== Delta-aminolevulinic acid dehydratase (hemB), Yersinia pestis ==

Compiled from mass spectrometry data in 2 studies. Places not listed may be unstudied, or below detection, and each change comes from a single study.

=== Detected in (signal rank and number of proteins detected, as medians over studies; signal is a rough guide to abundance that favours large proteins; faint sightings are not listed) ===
cultured cells — #760 of 1600 (1 study)
flea proventriculus (Yersinia pestis with Xenopsylla cheopis) — #740 of 1300 (1 study)

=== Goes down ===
Yersinia pestis KIM10+ grown in LB broth at 21 °C to mid-exponential phase; hdfR deletion vs wild type, grown at 21 °C: 1.5× (n=5)